# msrA Peptide methionine sulfoxide reductase MsrA in Bacillus subtilis

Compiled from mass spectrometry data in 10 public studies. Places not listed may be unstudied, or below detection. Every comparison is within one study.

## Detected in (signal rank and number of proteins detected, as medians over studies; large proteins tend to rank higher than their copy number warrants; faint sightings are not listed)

- spores and germinating cells  #300 of 1500 (1 study)
- pellicle biofilm  #700 of 2500 (1 study)
- spores  #700 of 1500 (2 studies, 460 to 940)
- cultured cells  #900 of 1700 (5 studies, 470 to 1100)

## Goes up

- cytosolic proteins of Bacillus subtilis 168 trp+ grown in Belitsky minimal medium; 1 mM diamide for 1 h vs untreated control: quantified only in diamide (n=3)
- Bacillus subtilis PY79 wild-type cells; 3% ethanol (60 min) vs untreated: 6.8-fold (n=3)
- Bacillus subtilis PY79 cells with clean deletion of rsbRA-rsbS and all other stressosome components; 3% ethanol (60 min) vs untreated, in stressosome deletion strain: 7.4-fold (n=3)
- Bacillus subtilis PY79 cells with stop codons in rsbRA and rsbS and deletion of other stressosome components; 3% ethanol (60 min) vs untreated, in rsbRA/rsbS stop-codon strain: 5.1-fold (n=3)
- Bacillus subtilis cultures grown in LB medium at 37 °C; 60 min at 54 °C vs before heat shock, wild type: 2.9-fold (n=3)
- Bacillus subtilis cultures grown in LB medium at 37 °C; 60 min at 54 °C vs before heat shock, ymcA deletion: 2.3-fold (n=3)
- Bacillus subtilis 168 cells grown in LB; transition phase vs late exponential phase, wild type: 1.7-fold (n=4)
- Bacillus subtilis 168 cells grown in LB; transition phase vs late exponential phase, ymcA deletion: 1.8-fold (n=4)
- Bacillus subtilis 168 cells grown in LB; transition phase vs late exponential phase, (p)ppGpp0 mutant: 1.5-fold (n=4)
- Bacillus subtilis 168 cells grown in LB; ymcA deletion vs (p)ppGpp0 parent, late exponential phase: 1.6-fold (n=4)
- pellicle biofilm of Bacillus subtilis NCIB 3610; 20 h vs 8 h of biofilm growth: 2.9-fold (n=3)
- pellicle biofilm of Bacillus subtilis NCIB 3610; 32 h vs 8 h of biofilm growth: 3-fold (n=3)